== Bos taurus MYO1D, Unconventional myosin-Id ==

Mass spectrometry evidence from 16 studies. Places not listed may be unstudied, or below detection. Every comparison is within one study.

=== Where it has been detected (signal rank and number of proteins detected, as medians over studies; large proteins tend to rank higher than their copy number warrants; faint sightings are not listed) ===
milk somatic cells | #91 of 1500 (1 study)
MDBK cells | #170 of 3100 (1 study)
MDBK cells (Bos taurus with Caprine alphaherpesvirus 1) | #190 of 3100 (1 study)
granulosa cells | #330 of 4100 (1 study)
kidney | #420 of 5200 (1 study)
blastocyst | #320 of 2200 (2 studies, 310 to 320)
endometrial epithelial cells | #370 of 1700 (1 study)
rumen epithelium | #980 of 3000 (1 study)
arcuate nucleus | #1700 of 4300 (1 study)
anterior pituitary | #1800 of 3800 (1 study)
myoblasts | #2100 of 4800 (1 study)

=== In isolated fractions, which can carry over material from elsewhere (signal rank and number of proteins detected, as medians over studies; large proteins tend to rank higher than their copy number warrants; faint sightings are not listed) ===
uterine fluid, extracellular vesicles | #290 of 1600 (2 studies, 220 to 350)
seminal plasma, extracellular vesicles | #300 of 1800 (1 study)

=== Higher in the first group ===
pools of 4 in vivo-developed embryos from Holstein donor cows | blastocyst vs 8-12 cell stage | quantified only in blastocyst (n=4)
primary bovine myoblast lines derived from skeletal muscle and expanded in culture | conventional differentiation medium vs undifferentiated myoblasts in myoblast medium | 1.4× (n=2)

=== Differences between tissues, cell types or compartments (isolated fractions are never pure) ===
Bos taurus decellularized extracellular matrix | ovarian cortex vs ovarian medulla | 1.7× higher (n=10)